Dmel\CG7025 – Peptidase_M14 domain-containing protein, Drosophila melanogaster

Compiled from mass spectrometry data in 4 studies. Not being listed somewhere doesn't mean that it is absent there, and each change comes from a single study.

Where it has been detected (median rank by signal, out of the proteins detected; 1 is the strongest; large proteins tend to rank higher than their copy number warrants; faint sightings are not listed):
- midgut: #560 of 1400 (1 study)
- larva: #2000 of 5100 (2 studies, 1400 to 2600)
- prepupa: #4100 of 6900 (1 study)

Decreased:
- P. entomophila infection (6 h) vs uninfected [dissected guts of adult male Drosophila melanogaster]: 2.5× (n=5)
- P. entomophila infection (16 h) vs uninfected [dissected guts of adult male Drosophila melanogaster]: 5.2× (n=5)
- P. entomophila infection (16 h) vs uninfected [dissected guts of adult female Drosophila melanogaster]: 6.5× (n=5)